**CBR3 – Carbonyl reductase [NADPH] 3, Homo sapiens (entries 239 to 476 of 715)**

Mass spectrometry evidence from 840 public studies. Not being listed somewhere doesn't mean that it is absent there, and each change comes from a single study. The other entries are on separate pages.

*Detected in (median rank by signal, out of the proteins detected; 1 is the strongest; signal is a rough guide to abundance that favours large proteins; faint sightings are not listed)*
- ACHN cells: no. 1300 of 3400 (1 study)
- cervical squamous cell carcinoma cells: no. 1800 of 6300 (1 study)
- Hs 578T cells: no. 1700 of 5600 (2 studies, 1000 to 2400)
- SK-MEL-147 cells: no. 2100 of 8000 (1 study)
- SK-N-SH cells (Homo sapiens with Severe acute respiratory syndrome coronavirus 2): no. 1600 of 4600 (1 study)
- TT cells: no. 2100 of 8100 (1 study)
- luminal progenitor cells: no. 1800 of 5800 (1 study)
- iPSC-derived midbrain dopaminergic neurons: no. 1900 of 6800 (2 studies, 610 to 3200)
- skin tumor: no. 1900 of 6500 (1 study)
- HFF-1 cells (Homo sapiens with Human betaherpesvirus 5): no. 1700 of 5100 (1 study)
- HFF-1 cells (Homo sapiens with Monkeypox virus): no. 1300 of 3000 (1 study)
- HFFF2 cells (Homo sapiens with Human betaherpesvirus 5): no. 2000 of 6800 (1 study)
- MDA-MB-231 cells: no. 1700 of 4900 (30 studies, middle half 1100 to 1900)
- SaOS-2 cells: no. 1800 of 5400 (2 studies, 1300 to 2200)
- CaOV3 cells: no. 1700 of 5000 (1 study)
- HEK293T cells: no. 1800 of 5700 (26 studies, middle half 1200 to 2600)
- adipocytes: no. 1500 of 3700 (2 studies, 1200 to 1700)
- bone marrow stromal cells: no. 1300 of 2800 (2 studies, 930 to 1600)
- pancreatic tumor epithelium: no. 1400 of 3200 (1 study)
- adipose-derived stem cells: no. 1300 of 3100 (1 study)
- UPMD2 cells: no. 1400 of 3200 (1 study)
- mature monocyte-derived dendritic cells (Homo sapiens with human herpesvirus 2): no. 1500 of 3800 (1 study)
- mural thrombus: no. 1000 of 1700 (1 study)
- ECRF24 cells: no. 1400 of 3300 (1 study)
- cartilage chondrocytes: no. 1400 of 3100 (1 study)
- HEK293 cells: no. 2000 of 6700 (38 studies, middle half 1200 to 3000)
- SUIT-2 cells: no. 1200 of 2300 (2 studies, 1100 to 1300)
- SW480 cells: no. 2000 of 6700 (6 studies, 480 to 3300)
- olfactory bulb: no. 1400 of 3000 (2 studies, 720 to 2000)
- 1321N1 cells: no. 2600 of 11000 (1 study)
- myoblasts: no. 1400 of 3400 (1 study)
- lung: no. 1900 of 6100 (4 studies, 700 to 2400)
- valve interstitial cells: no. 2200 of 7600 (1 study)
- B cells: no. 1700 of 4900 (2 studies, 1400 to 2100)
- NCI-H660 cells: no. 2400 of 9500 (1 study)
- A549 cells (Homo sapiens with Severe acute respiratory syndrome coronavirus 2): no. 1600 of 4100 (4 studies, 710 to 2500)
- right atrium: no. 1800 of 5200 (2 studies, 1700 to 1900)
- occipital artery: no. 1600 of 4200 (1 study)
- epithelial cells: no. 1300 of 2900 (1 study)
- ovarian tumor: no. 2200 of 7300 (3 studies, 1600 to 2500)
- infrarenal aorta: no. 1200 of 2300 (1 study)
- ChiPS4 cells: no. 1600 of 3900 (1 study)
- pancreatic stellate cells: no. 1700 of 4200 (1 study)
- SK-N-BE(2) cells: no. 2100 of 6600 (2 studies, 1200 to 3000)
- Panc-1 cells: no. 2200 of 7500 (4 studies, 1200 to 5100)
- activated CD4+ T cells: no. 1500 of 3400 (1 study)
- myospheres: no. 1300 of 2500 (1 study)
- HCC1937 cells: no. 1600 of 4100 (1 study)
- BLM cells: no. 2300 of 7700 (1 study)
- hepatocyte spheroids: no. 1500 of 3200 (3 studies, 500 to 1700)
- A375 cells: no. 2000 of 6000 (13 studies, middle half 1200 to 3600)
- pelvis: no. 1900 of 5400 (1 study)
- right ventricle myocardium: no. 1300 of 2600 (1 study)
- semen: no. 1100 of 1800 (1 study)
- fibroblasts: no. 2100 of 6800 (5 studies, 1500 to 3100)
- myoblasts (Homo sapiens with Zika virus): no. 1500 of 3300 (1 study)
- pancreatic tumor stroma: no. 1100 of 1900 (1 study)
- MCF-7 cells: no. 1900 of 5400 (25 studies, middle half 1200 to 2300)
- RERF-LC-KJ cells: no. 1500 of 3300 (1 study)
- A549 cells: no. 2100 of 6500 (24 studies, middle half 1300 to 2600)
- colorectal tumor: no. 1900 of 5100 (4 studies, 530 to 2700)
- THP-1 macrophages: no. 2000 of 5500 (3 studies, 1900 to 2400)
- 451Lu cells: no. 1700 of 4000 (1 study)
- EA.hy926 cells: no. 2300 of 7900 (2 studies, 670 to 4000)
- frontal cortex: no. 1700 of 4100 (3 studies, 140 to 2000)
- brain microvascular endothelial cells: no. 1900 of 4900 (5 studies, 840 to 2600)
- pancreatic stroma: no. 1900 of 5300 (1 study)
- microglia: no. 2300 of 7200 (1 study)
- cortical plate: no. 1400 of 2600 (1 study)
- pancreatic tumor: no. 1900 of 5100 (4 studies, 1100 to 3100)
- HaCaT cells (Homo sapiens with Human alphaherpesvirus 1): no. 2100 of 5800 (1 study)
- 22Rv1 cells: no. 2100 of 6000 (4 studies, 810 to 3800)
- fibroblasts (Homo sapiens with Human betaherpesvirus 5): no. 2300 of 6900 (1 study)
- H1792 cells: no. 1500 of 2900 (1 study)
- colon mucosa: no. 1700 of 3700 (4 studies, 1000 to 2900)
- MDA-MB-436 cells: no. 1100 of 1600 (1 study)
- osteosarcoma cells: no. 2300 of 7100 (1 study)
- MRC-5 cells: no. 1900 of 4700 (2 studies, 1700 to 2100)
- aortic endothelial cells: no. 2200 of 6100 (2 studies, 2100 to 2200)
- ventricular zone: no. 1400 of 2600 (1 study)
- SK-MEL-2 cells: no. 2200 of 6600 (1 study)
- keratinocytes: no. 1800 of 4200 (3 studies, 440 to 1900)
- CD4+CCR6+ T cells: no. 2000 of 5000 (1 study)
- colon goblet cells: no. 2300 of 6800 (1 study)
- Huh7 cells: no. 2500 of 8200 (5 studies, 560 to 5700)
- HUVEC: no. 2200 of 6300 (6 studies, 800 to 3100)
- kidney tubulointerstitium: no. 2300 of 6800 (1 study)
- diffuse intrinsic pontine glioma cells: no. 1700 of 3800 (1 study)
- HepG2 cells: no. 2400 of 7500 (8 studies, middle half 2000 to 2800)
- pericytes (Homo sapiens with Severe acute respiratory syndrome coronavirus 2): no. 2300 of 6500 (1 study)
- breast tumor: no. 1900 of 4400 (6 studies, 1300 to 2800)
- gingival crevicular fluid (Homo sapiens with microbial community): no. 1400 of 2500 (1 study)
- HT-1080 cells: no. 2300 of 6600 (4 studies, 930 to 4600)
- H460 cells: no. 1600 of 3000 (1 study)
- hTERT-BJ-5ta fibroblasts: no. 1400 of 2300 (1 study)
- MCF10A cells: no. 2400 of 7200 (5 studies, 870 to 4100)
- AsPC-1 cells: no. 1800 of 4000 (1 study)
- RKO cells: no. 2100 of 5200 (7 studies, 1400 to 3600)
- meibomian gland carcinoma cells: no. 1700 of 3800 (1 study)
- pericytes (Homo sapiens with Human immunodeficiency virus 1 with Severe acute respiratory syndrome coronavirus 2): no. 2300 of 6500 (1 study)
- HPAC cells: no. 2200 of 6100 (1 study)
- pancreatic cancer cell lines: no. 1700 of 3500 (1 study)
- SK-BR-3 cells: no. 2200 of 5700 (2 studies, 1700 to 2700)
- rectal cancer: no. 1800 of 4000 (1 study)
- SK-HEP-1 cells: no. 1700 of 3600 (1 study)
- vertebra: no. 2200 of 5700 (1 study)
- testis: no. 1800 of 3900 (2 studies, 710 to 3000)
- liver metastasis: no. 2500 of 7000 (1 study)
- H441 cells: no. 2600 of 7700 (2 studies, 2400 to 2800)
- SK-MEL-239 cells: no. 2000 of 4700 (1 study)
- PNT1A cells: no. 2100 of 5300 (1 study)
- MEL202 R625G-DEG cells: no. 2600 of 7900 (1 study)
- brain endothelial cells: no. 2700 of 8500 (1 study)
- prostate tumor orthograft (Homo sapiens with Mus musculus): no. 1600 of 3000 (1 study)
- lymph node: no. 1300 of 2000 (1 study)
- MM.1S cells: no. 2300 of 5900 (7 studies, 1200 to 3400)
- kidney endothelial cells: no. 2800 of 8500 (1 study)
- GSC456 glioblastoma stem cells: no. 2500 of 7000 (1 study)
- A549-ACE2 cells (Homo sapiens with Severe acute respiratory syndrome coronavirus 2): no. 2300 of 5700 (3 studies, 1200 to 2600)
- mammary epithelial and breast cancer cell lines: no. 2000 of 4300 (1 study)
- glioma stem cells: no. 2500 of 7000 (3 studies, 2300 to 2900)
- iPSC-derived macrophages: no. 2200 of 5300 (3 studies, 520 to 4800)
- bone marrow mesenchymal stem cells: no. 2200 of 5500 (2 studies, 2000 to 2500)
- CA1 region of hippocampus: no. 2200 of 5300 (1 study)
- THP-1 macrophages (Homo sapiens with Vaccinia virus): no. 2600 of 7200 (1 study)
- monocyte-derived macrophages: no. 2300 of 5800 (4 studies, 820 to 2900)
- colon: no. 2000 of 4400 (6 studies, 240 to 3300)
- GAMG cells: no. 2500 of 7000 (2 studies, 2000 to 3100)
- left ventricle: no. 2200 of 5000 (3 studies, 1900 to 2200)
- renal proximal tubular epithelial cells (Homo sapiens with BK polyomavirus): no. 2700 of 7500 (1 study)
- metastatic pancreatic ductal adenocarcinoma tumor: no. 2600 of 7000 (1 study)
- skull: no. 2000 of 4200 (2 studies, 1200 to 2800)
- CFPAC-1 cells: no. 1500 of 2300 (1 study)
- A549-ACE2 cells: no. 2300 of 5700 (3 studies, 1300 to 3300)
- OCI-AML3 cells: no. 2200 of 5100 (2 studies, 1400 to 3000)
- pleura: no. 2300 of 5500 (1 study)
- renal proximal tubular epithelial cells: no. 2700 of 7500 (1 study)
- podocytes: no. 1600 of 2700 (2 studies, 1400 to 1800)
- liver spheroids: no. 2400 of 5900 (1 study)
- lung endothelial cells: no. 2900 of 8500 (1 study)
- coronary artery endothelial cells: no. 2200 of 4800 (1 study)
- SH-SY5Y cells: no. 2800 of 7500 (9 studies, middle half 1800 to 3200)
- medulloblastoma: no. 2800 of 7700 (2 studies, 2600 to 3000)
- DKFZ-BT66 cells: no. 2400 of 5700 (1 study)
- LN-229 cells: no. 1700 of 2900 (1 study)
- tumor: no. 2500 of 6200 (1 study)
- COR-L24 cells: no. 3000 of 8500 (1 study)
- soleus muscle: no. 2500 of 5800 (1 study)
- heart left ventricle: no. 2700 of 6800 (2 studies, 2400 to 2900)
- liver sinusoidal endothelial cells: no. 2700 of 6800 (1 study)
- A431/CCKBR cells: no. 1900 of 3500 (1 study)
- U2OS cells: no. 2700 of 6900 (4 studies, 1600 to 4000)
- iPSC-derived astrocytes: no. 2700 of 6800 (3 studies, 850 to 3200)
- CD3+ T cells: no. 1800 of 3100 (1 study)
- NCH82 cells: no. 1700 of 2600 (1 study)
- SGBS preadipocytes: no. 1700 of 2600 (1 study)
- 2102Ep cells: no. 1900 of 3200 (1 study)
- QBI-293 cells: no. 2800 of 7000 (1 study)
- medulloblastoma tumor: no. 3000 of 8300 (1 study)
- middle temporal gyrus: no. 1900 of 3200 (1 study)
- DLD-1 cells: no. 3200 of 9300 (2 studies, 2200 to 4200)
- enteroids: no. 2600 of 6300 (1 study)
- conventional CD4+ T cells: no. 1800 of 3000 (1 study)
- T47D cells: no. 2500 of 5600 (5 studies, 1600 to 3700)
- 1BR3-hTERT cells: no. 2900 of 7400 (1 study)
- dermal lymphatic endothelial cells: no. 2300 of 4600 (1 study)
- dentate gyrus: no. 2300 of 4900 (1 study)
- transplanted colon organoids: no. 2300 of 4700 (1 study)
- KCNR cells: no. 3100 of 8700 (1 study)
- dermal microvascular endothelial cells: no. 2800 of 6700 (2 studies, 1700 to 3900)
- Caco-2 cells: no. 2400 of 5000 (2 studies, 410 to 4400)
- LPS141 cells: no. 2800 of 6600 (1 study)
- cardiac endothelial cells: no. 3100 of 8400 (1 study)
- internal thoracic artery endothelial cells: no. 1900 of 3000 (1 study)
- perirhinal cortex: no. 2400 of 4900 (1 study)
- lung microvascular endothelial cells: no. 2300 of 4600 (1 study)
- HSMM-C3 cells: no. 2200 of 4100 (1 study)
- pericytes: no. 2800 of 6500 (1 study)
- Tig120 fibroblasts: no. 2000 of 3500 (1 study)
- cancer cell lines: no. 2800 of 6600 (1 study)
- HCCLM3 cells: no. 2700 of 5800 (1 study)
- hippocampus: no. 2400 of 4800 (3 studies, 1800 to 2400)
- cerebral organoids: no. 2900 of 6800 (2 studies, 2000 to 3700)
- trophectoderm stem cells: no. 1900 of 3000 (1 study)
- PSN1 cells: no. 3300 of 8900 (1 study)
- entorhinal cortex: no. 2400 of 4800 (1 study)
- lung tumor: no. 2700 of 5700 (4 studies, 1300 to 4300)
- CD8+ CAR-T cells: no. 2800 of 6400 (1 study)
- induced pluripotent stem cells: no. 3100 of 7500 (8 studies, middle half 1600 to 4200)
- organotypic epidermis: no. 2900 of 6700 (1 study)
- OECM-1 cells: no. 2900 of 6700 (1 study)
- craniopharyngioma: no. 2600 of 5300 (1 study)
- sensorimotor cortex: no. 2100 of 3200 (1 study)
- Mono-Mac-6 cells: no. 2800 of 6000 (1 study)
- OCI-AML5 cells: no. 2800 of 5900 (1 study)
- brainstem: no. 2300 of 4000 (1 study)
- ileum: no. 2200 of 3500 (1 study)
- coronary artery smooth muscle cells: no. 2300 of 3800 (1 study)
- prefrontal cortex: no. 3400 of 8500 (1 study)
- gastric cancer cell lines: no. 3200 of 7500 (1 study)
- LGG275 astrocytoma cells: no. 2700 of 5300 (1 study)
- NCI-H1975 cells: no. 3300 of 7900 (1 study)
- urothelial cells: no. 3300 of 7500 (1 study)
- paraganglioma: no. 2200 of 3500 (1 study)
- liver endothelial cells: no. 3500 of 8400 (1 study)
- OPM-2 cells: no. 3400 of 8100 (1 study)
- colon organoids: no. 3300 of 7500 (1 study)
- SU.86.86 cells: no. 3400 of 7900 (1 study)
- AML cells: no. 3100 of 6600 (1 study)
- temporal cortex: no. 2600 of 4800 (2 studies, 2000 to 3300)
- urothelial cells (Homo sapiens with BK polyomavirus): no. 3300 of 7500 (1 study)
- SK-N-BE(2) cells (Homo sapiens with Human alphaherpesvirus 3): no. 2900 of 5600 (1 study)
- A549 cells (Homo sapiens with Simian adenovirus Y25 with Severe acute respiratory syndrome coronavirus 2): no. 3100 of 6400 (1 study)
- MAST109 cells: no. 3600 of 8700 (1 study)
- HK-2 cells (Homo sapiens with Severe acute respiratory syndrome coronavirus 2): no. 2500 of 4300 (1 study)
- monocytes: no. 2400 of 3900 (1 study)
- cardiac organoids: no. 3100 of 6600 (1 study)
- H1299 cells: no. 3300 of 7300 (3 studies, 1200 to 3600)
- skin-derived mast cells: no. 2500 of 4100 (1 study)
- blood outgrowth endothelial cells: no. 3500 of 8300 (1 study)
- DU145 cells: no. 3100 of 6200 (2 studies, 2800 to 3300)
- giant cell tumor of bone cells: no. 3300 of 7000 (1 study)
- H226 cells: no. 2200 of 3100 (1 study)
- JeKo-1 cells: no. 2900 of 5500 (1 study)
- SQ20B cells: no. 2200 of 3200 (1 study)
- cultured cancer cells: no. 3600 of 8300 (1 study)
- ML-2 cells: no. 3000 of 5800 (1 study)
- LM2 cells: no. 3400 of 7400 (1 study)
- Mast97 cells: no. 3700 of 8700 (1 study)
- T-REx-293 cells: no. 3300 of 7100 (2 studies, 1500 to 5200)
- kidney tubular epithelial cells: no. 3800 of 9200 (1 study)
- placenta barrier model: no. 3400 of 7000 (1 study)
- kidney organoids: no. 2600 of 4200 (1 study)
- right atrial appendage: no. 2500 of 3900 (1 study)
- NT2-D1 cells: no. 2800 of 4800 (1 study)
- A549-hACE2 cells (Homo sapiens with Severe acute respiratory syndrome coronavirus 2): no. 3300 of 6700 (1 study)
- THP-1 cells: no. 3200 of 6100 (3 studies, 3000 to 3600)
- A549-hACE2 cells: no. 3400 of 6700 (1 study)